**Ral GTPase-activating protein subunit beta (RALGAPB), Homo sapiens [Q86X10] (entries 1 to 251 of 502)**

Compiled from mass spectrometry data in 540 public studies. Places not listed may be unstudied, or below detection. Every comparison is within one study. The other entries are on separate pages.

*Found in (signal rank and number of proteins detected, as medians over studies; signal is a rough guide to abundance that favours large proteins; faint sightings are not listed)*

- HCT-15 cells  rank 590 of 5400 (1 study)
- D283 Med cells  rank 1000 of 9600 (1 study)
- white matter  rank 1300 of 6900 (1 study)
- testis  rank 1300 of 5700 (1 study)
- iPSC-derived neural cells  rank 1500 of 8300 (1 study)
- cultured breast cell line  rank 1400 of 6900 (1 study)
- organotypic epidermis  rank 1500 of 6700 (1 study)
- COR-L24 cells  rank 1800 of 8500 (1 study)
- NCI-H660 cells  rank 1900 of 9500 (1 study)
- SK-MEL-28 cells  rank 2100 of 11000 (1 study)
- hepatic stellate cells  rank 1700 of 6400 (1 study)
- iPSC-derived neuronal cells  rank 1900 of 7600 (1 study)
- VCaP cells  rank 1700 of 6300 (2 studies, 1100 to 2300)
- DAOY cells  rank 1900 of 7000 (1 study)
- pheochromocytoma cells  rank 1400 of 3600 (1 study)
- prefrontal cortex  rank 2100 of 8500 (1 study)
- hepatic progenitor cells  rank 1300 of 3400 (1 study)
- medulloblastoma tumor  rank 2100 of 8300 (1 study)
- TT cells  rank 2100 of 8100 (1 study)
- liver sinusoidal endothelial cells  rank 1900 of 6800 (1 study)
- induced neurons  rank 2000 of 7000 (4 studies, 1600 to 3500)
- iPSC-derived neurons  rank 2100 of 7500 (4 studies, 2000 to 3100)
- sperm  rank 1700 of 5000 (5 studies, 820 to 3100)
- lung endothelial cells  rank 2300 of 8500 (1 study)
- KM12C cells  rank 2100 of 6800 (1 study)
- liver endothelial cells  rank 2300 of 8400 (1 study)
- medulloblastoma  rank 2200 of 7700 (2 studies, 2100 to 2300)
- cardiac endothelial cells  rank 2300 of 8400 (1 study)
- UPMM2 cells  rank 1400 of 3000 (1 study)
- UPMM3 cells  rank 1400 of 3200 (1 study)
- cortical organoids  rank 1800 of 4900 (4 studies, 1200 to 2000)
- patient-derived tumoroids  rank 2100 of 6600 (1 study)
- pluripotent stem cell-derived neurons  rank 1700 of 4100 (1 study)
- low-grade serous ovarian cancer cells  rank 1500 of 3400 (1 study)
- midbrain organoids  rank 1800 of 4400 (2 studies, 1600 to 1900)
- perirhinal cortex  rank 1900 of 4900 (1 study)
- NB1 cells  rank 2400 of 8300 (2 studies, 1300 to 3600)
- nasal mucosa  rank 1700 of 4000 (1 study)
- CA1 region of hippocampus  rank 1900 of 5300 (1 study)
- Merkel cell carcinoma xenograft tumor (Homo sapiens with Mus musculus)  rank 2800 of 11000 (1 study)
- kidney tubulointerstitium  rank 2200 of 6800 (1 study)
- kidney tubules  rank 1900 of 5000 (1 study)
- prostate tumor orthograft (Homo sapiens with Mus musculus)  rank 1500 of 3000 (1 study)
- kidney endothelial cells  rank 2500 of 8500 (1 study)
- craniopharyngioma  rank 2000 of 5300 (1 study)
- KM12SM cells  rank 2200 of 6700 (1 study)
- blood outgrowth endothelial cells  rank 2500 of 8300 (1 study)
- BT-474 cells  rank 2100 of 6100 (3 studies, 1700 to 4600)
- NCI-H1568 cells  rank 2300 of 7200 (1 study)
- hippocampal graft (Homo sapiens with Mus musculus)  rank 2500 of 7600 (1 study)
- HEK293 Flp-In cells  rank 2600 of 8400 (1 study)
- KM12 cells  rank 2300 of 6700 (1 study)
- peripheral blood mononuclear cells  rank 2200 of 6100 (2 studies, 2200 to 2300)
- lung  rank 2500 of 7300 (4 studies, 1900 to 4000)
- lentoid bodies  rank 2700 of 8700 (1 study)
- intestinal epithelial cell monolayers  rank 2200 of 5500 (1 study)
- kidney tubular epithelial cells  rank 2800 of 9200 (1 study)
- SUM159PT cells  rank 2200 of 5600 (3 studies, 1900 to 3600)
- WaGa cells (Homo sapiens with Merkel cell polyomavirus)  rank 1900 of 4200 (1 study)
- A549-hACE2 cells  rank 2500 of 6700 (1 study)
- brain endothelial cells  rank 2800 of 8500 (1 study)
- glioma stem cells  rank 2500 of 7000 (1 study)
- paraganglioma  rank 1800 of 3500 (1 study)
- Purkinje cells  rank 1800 of 3400 (1 study)
- frontal cortex  rank 1800 of 3300 (1 study)
- iPSC-derived retinal pigment epithelium  rank 2600 of 7600 (1 study)
- SNU-423 cells  rank 2500 of 6600 (1 study)
- glioblastoma cells  rank 2500 of 6800 (4 studies, 1800 to 4000)
- A549-hACE2 cells (Homo sapiens with Severe acute respiratory syndrome coronavirus 2)  rank 2500 of 6700 (1 study)
- cervical squamous cell carcinoma cells  rank 2500 of 6300 (1 study)
- colorectal cancer organoids  rank 2500 of 6300 (2 studies, 1800 to 3100)
- GSC456 glioblastoma stem cells  rank 2600 of 7000 (1 study)
- JJN-3 cells  rank 2900 of 8400 (1 study)
- BxPC-3 cells  rank 1800 of 3400 (2 studies)
- TEX cells  rank 2600 of 6800 (1 study)
- brain organoids (Homo sapiens with Oropouche virus)  rank 2300 of 5200 (1 study)
- premotor cortex  rank 1900 of 3700 (1 study)
- MDA-MB-231-LM2 cells  rank 2400 of 5600 (1 study)
- pancreatic neuroendocrine neoplasm  rank 2600 of 7000 (1 study)
- occipital cortex  rank 1900 of 3800 (1 study)
- placenta barrier model  rank 2700 of 7000 (1 study)
- entorhinal cortex  rank 2200 of 4800 (1 study)
- KBM-7 cells  rank 2800 of 7500 (1 study)
- enteroids  rank 2500 of 6300 (1 study)
- T47D cells  rank 2500 of 5900 (3 studies, 1500 to 2600)
- HMy2.C1R cells  rank 2800 of 7700 (1 study)
- PC-3 cells  rank 2700 of 7200 (6 studies, 2000 to 3500)
- ARPE-19 cells  rank 3000 of 8300 (1 study)
- MFM223 and MDA-MB-231 cells  rank 2700 of 6900 (1 study)
- cerebral cortex  rank 2500 of 5600 (3 studies, 2300 to 3500)
- pelvis bone marrow  rank 2400 of 5500 (1 study)
- UPMD2 cells  rank 1900 of 3200 (1 study)
- cerebral organoids  rank 2700 of 6500 (6 studies, 1600 to 3000)
- iPSC-derived midbrain dopaminergic neurons  rank 2800 of 6800 (2 studies, 1500 to 4000)
- metastatic pancreatic ductal adenocarcinoma tumor  rank 2800 of 7000 (1 study)
- BT-549 cells  rank 2900 of 7200 (2 studies, 2800 to 2900)
- OCI-Ly1 cells  rank 3000 of 7900 (1 study)
- Ewing sarcoma cells  rank 2900 of 7300 (1 study)
- LM2 cells  rank 2900 of 7400 (1 study)
- aortic endothelial cells  rank 2600 of 6100 (2 studies, 2600 to 2700)
- colon  rank 2200 of 4400 (4 studies, 1800 to 4000)
- H460 cells  rank 2700 of 6500 (1 study)
- teratoma  rank 2000 of 3400 (1 study)
- nasal epithelium ALI culture (Homo sapiens with Severe acute respiratory syndrome coronavirus 2)  rank 2200 of 4300 (1 study)
- nasal epithelium ALI culture  rank 2200 of 4300 (1 study)
- ME-1 cells  rank 2600 of 5800 (1 study)
- PeTa cells  rank 2100 of 3700 (1 study)
- neutrophils  rank 2200 of 4100 (2 studies, 1900 to 2500)
- NCI-H929 cells  rank 3200 of 8500 (1 study)
- colon organoids  rank 2500 of 5400 (2 studies, 1100 to 4000)
- cardiac organoids  rank 2500 of 5100 (2 studies, 2400 to 2500)
- ileum  rank 2000 of 3500 (1 study)
- kidney cortex  rank 2700 of 6200 (1 study)
- temporal cortex  rank 2400 of 4800 (2 studies, 2100 to 2600)
- NALM-6 cells  rank 3100 of 8100 (1 study)
- LS180 cells  rank 3600 of 11000 (1 study)
- adrenal gland  rank 2900 of 6900 (2 studies, 2500 to 3300)
- A549-ACE2 cells (Homo sapiens with Severe acute respiratory syndrome coronavirus 2)  rank 2800 of 6300 (1 study)
- SNU-C5 cells (Homo sapiens with Escherichia coli)  rank 3300 of 9100 (1 study)
- colon mucosa  rank 2400 of 4600 (2 studies, 2100 to 2600)
- brain  rank 2500 of 5100 (3 studies, 2200 to 2800)
- RC-K8 cells  rank 3100 of 7800 (1 study)
- HEK293T cells (Homo sapiens with Severe acute respiratory syndrome coronavirus 2)  rank 2600 of 5200 (1 study)
- HPAC cells  rank 2800 of 6100 (1 study)
- MAST109 cells  rank 3400 of 8700 (1 study)
- OPM-2 cells  rank 3200 of 8100 (1 study)
- SK-BR-3 cells  rank 2700 of 5700 (2 studies, 1500 to 3900)
- olfactory bulb  rank 2100 of 3300 (1 study)
- MCF7 and T47D cells  rank 3100 of 7400 (1 study)
- LP-1 cells  rank 3300 of 8100 (1 study)
- SNU-C5 cells  rank 3200 of 8000 (1 study)
- head and neck squamous cell carcinoma tumor  rank 3500 of 9200 (1 study)
- T-ALL cells  rank 3100 of 7500 (1 study)
- A549-ACE2 cells  rank 2900 of 6300 (1 study)
- KCNR cells  rank 3400 of 8700 (1 study)
- EGI-1 cells  rank 2800 of 5800 (1 study)
- kidney  rank 2700 of 5400 (2 studies, 2400 to 3000)
- cultured cancer cells  rank 3300 of 8300 (1 study)
- blood neutrophils  rank 2300 of 4000 (7 studies, 1600 to 2700)
- EA.hy926 cells  rank 3300 of 7900 (2 studies, 3100 to 3400)
- MKL-1 cells (Homo sapiens with Merkel cell polyomavirus)  rank 2300 of 3900 (1 study)
- hepatocyte-like cells  rank 2100 of 3300 (1 study)
- LNCaP cells  rank 3000 of 6400 (4 studies, 2900 to 3600)
- Mast97 cells  rank 3500 of 8700 (1 study)
- iPSC-derived cortical neurons  rank 2800 of 5500 (2 studies, 1700 to 3800)
- SH-SY5Y cells  rank 3300 of 8000 (10 studies, middle half 1600 to 3800)
- iPSC-derived microglia  rank 3100 of 6700 (2 studies, 2900 to 3200)
- tumor  rank 3000 of 6200 (1 study)
- embryonic stem cells  rank 3400 of 8000 (4 studies, 2900 to 3900)
- prostate cancer organoids  rank 3200 of 7100 (1 study)
- pancreas  rank 3000 of 6300 (2 studies, 2800 to 3200)
- MCF-7 cells  rank 3100 of 6900 (15 studies, middle half 2700 to 4200)
- SW1463 cells  rank 3500 of 8600 (1 study)
- hippocampus  rank 2600 of 4800 (3 studies, 2000 to 2700)
- substantia nigra  rank 2700 of 5000 (2 studies, 2200 to 3200)
- CHME3 cells  rank 2300 of 3800 (1 study)
- esophagus  rank 2900 of 5900 (2 studies, 2300 to 3500)
- vertebra bone marrow  rank 2800 of 5400 (1 study)
- breast tumor  rank 2900 of 5800 (2 studies, 2500 to 3400)
- HepAD38 cells  rank 2500 of 4400 (1 study)
- KM12L4a cells  rank 2900 of 5600 (1 study)
- A673 cells  rank 3000 of 5900 (2 studies, 2000 to 4000)
- BT-20 cells  rank 3500 of 8100 (1 study)
- MDA-MB-468 cells  rank 3200 of 6700 (3 studies, 2100 to 3500)
- skin organoid epidermis  rank 3300 of 7100 (1 study)
- colorectal tumor  rank 3500 of 8000 (2 studies, 2900 to 4100)
- Ewing sarcoma xenograft tumors (Homo sapiens with Mus musculus)  rank 2900 of 5600 (1 study)
- cerebellum  rank 2400 of 3700 (4 studies, 2100 to 2600)
- Huh7 cells (Homo sapiens with MERS coronavirus)  rank 3300 of 6900 (1 study)
- blood platelets  rank 2500 of 4100 (1 study)
- fibroblasts (Homo sapiens with human cytomegalovirus)  rank 3200 of 6600 (1 study)
- HT-29 cells  rank 3600 of 8300 (4 studies, 3000 to 4300)
- SaOS-2 cells  rank 3300 of 7000 (1 study)
- parietal cortex  rank 2400 of 3700 (1 study)
- A549 cells (Homo sapiens with Simian adenovirus Y25 with Severe acute respiratory syndrome coronavirus 2)  rank 3200 of 6400 (1 study)
- colon goblet cells  rank 3300 of 6800 (1 study)
- 1321N1 cells  rank 4100 of 11000 (1 study)
- MCF10A cells  rank 3400 of 7200 (5 studies, 1800 to 4100)
- HepG2 cells  rank 3500 of 7700 (13 studies, middle half 3400 to 4000)
- iPSC-derived astrocytes  rank 3100 of 6100 (2 studies, 3000 to 3300)
- neural stem cells  rank 3700 of 8400 (2 studies, 3600 to 3700)
- AGS cells  rank 2900 of 5300 (3 studies, 2800 to 3300)
- subcutaneous adipose tissue  rank 2500 of 3900 (1 study)
- ovarian tumor  rank 3400 of 7300 (3 studies, 2700 to 3700)
- 22Rv1 cells  rank 3000 of 5600 (6 studies, 1300 to 3800)
- bronchial epithelial cells  rank 3000 of 5500 (1 study)
- H1299 cells  rank 3500 of 7500 (2 studies, 2200 to 4900)
- bronchial epithelial cells (Homo sapiens with Severe acute respiratory syndrome-related coronavirus)  rank 3000 of 5400 (1 study)
- lung tumor  rank 3300 of 6600 (3 studies, 520 to 4400)
- bronchial epithelial cells (Homo sapiens with Severe acute respiratory syndrome coronavirus 2)  rank 3000 of 5400 (1 study)
- cultured adipocytes  rank 3200 of 6000 (1 study)
- A549 cells (Homo sapiens with Influenza A virus)  rank 3800 of 8800 (2 studies, 3400 to 4300)
- Caco-2 cells  rank 3200 of 6300 (2 studies, 2000 to 4400)
- LS1034 cells  rank 3700 of 7900 (1 study)
- pancreatic tumor  rank 3800 of 8200 (2 studies, 3400 to 4200)
- umbilical vein endothelial cells  rank 3100 of 5500 (2 studies, 2700 to 3500)
- breast  rank 3400 of 6600 (2 studies, 2700 to 4100)
- K029A cells  rank 3400 of 6600 (1 study)
- hTERT RPE-1 cells  rank 3500 of 7100 (1 study)
- colorectal adenoma  rank 3000 of 5200 (2 studies, 2800 to 3200)
- C-28/I2 cells  rank 2600 of 3800 (1 study)
- HFFF-TERT fibroblasts (Homo sapiens with Human betaherpesvirus 5)  rank 3700 of 7800 (1 study)
- pancreatic islets  rank 3200 of 5800 (2 studies, 2600 to 3800)
- CD34+ hematopoietic stem/progenitor cells  rank 3500 of 7000 (1 study)
- valve interstitial cells  rank 3600 of 7600 (1 study)
- NCI-H2030 cells  rank 3200 of 5600 (2 studies, 3000 to 3300)
- GP2d cells  rank 3300 of 6200 (1 study)
- liver metastasis  rank 3500 of 7000 (1 study)
- MEG-01 cells  rank 3600 of 7300 (2 studies, 2900 to 4300)
- skull bone marrow  rank 2800 of 4300 (1 study)
- lymphoma cell lines  rank 4100 of 9100 (1 study)
- skin  rank 2900 of 4700 (3 studies, 2200 to 3100)
- MM.1S cells  rank 3500 of 6900 (2 studies, 3400 to 3600)
- exocrine pancreas parenchyma  rank 3300 of 5900 (1 study)
- intestinal organoid monolayers (Homo sapiens with microbial community)  rank 3400 of 6300 (1 study)
- urothelial cells (Homo sapiens with BK polyomavirus)  rank 3700 of 7500 (1 study)
- PSN1 cells  rank 4000 of 8900 (1 study)
- iPSC-derived dopaminergic neurons  rank 4000 of 8800 (1 study)
- urothelial cells  rank 3700 of 7500 (1 study)
- synovial membrane  rank 3600 of 7000 (1 study)
- MIA PaCa-2 cells  rank 3600 of 7000 (3 studies, 3100 to 5800)
- retinal pigment epithelium  rank 3700 of 7100 (1 study)
- neural progenitor cells  rank 3800 of 7500 (2 studies, 3600 to 3900)
- induced pluripotent stem cells  rank 3900 of 7700 (12 studies, middle half 3000 to 4100)
- iPSC-derived cardiac cells  rank 3600 of 6800 (1 study)
- HEK293T cells  rank 3700 of 7200 (19 studies, middle half 3300 to 4300)
- melanoma  rank 3800 of 7400 (2 studies, 3600 to 4000)
- dermal microvascular endothelial cells  rank 3600 of 6500 (1 study)
- CD4+ CAR-T cells  rank 3200 of 5100 (1 study)
- DU145 cells  rank 3500 of 6200 (2 studies)
- transplanted colon organoids  rank 3600 of 6700 (1 study)
- renal proximal tubular epithelial cells (Homo sapiens with BK polyomavirus)  rank 3900 of 7500 (1 study)
- SW620 cells  rank 3800 of 7300 (2 studies, 2700 to 4900)
- pancreatic cancer cells  rank 3700 of 7000 (2 studies, 2700 to 4700)
- HUVEC  rank 3900 of 7500 (4 studies, 2300 to 4900)
- iPSC-derived macrophages  rank 4300 of 9100 (1 study)
- LGG275 astrocytoma cells  rank 3300 of 5300 (1 study)
- T24 cells  rank 3900 of 7700 (2 studies, 3700 to 4200)
- renal proximal tubular epithelial cells  rank 3900 of 7500 (1 study)
- anterior lens capsule  rank 3300 of 5500 (1 study)
- iPSC-derived cardiomyocytes  rank 4200 of 8600 (2 studies, 3600 to 4800)
- iPSC-derived cardioids  rank 3100 of 4600 (1 study)
- naive T cells  rank 3300 of 5400 (1 study)
- liver  rank 3300 of 5200 (4 studies, 2800 to 4000)
- T cells  rank 3200 of 5100 (1 study)
- telencephalic organoids  rank 3500 of 5900 (1 study)
- prostate cancer cells  rank 4500 of 9600 (1 study)
- differentiated neural progenitor cells  rank 3500 of 5900 (1 study)
- OCI-AML3 cells  rank 3500 of 6000 (1 study)
- H441 cells  rank 4000 of 7700 (2 studies, 3700 to 4300)
- Jurkat cells  rank 3900 of 7100 (10 studies, middle half 3400 to 4000)